## 17-HETE

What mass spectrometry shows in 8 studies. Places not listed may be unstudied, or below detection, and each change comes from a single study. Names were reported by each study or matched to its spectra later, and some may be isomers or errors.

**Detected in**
blood plasma (Homo sapiens) — 3 studies
blood serum (Mus musculus) — 3 studies
liver (Homo sapiens) — 1 study
heart (Mus musculus) — 1 study
lung (Mus musculus) — 1 study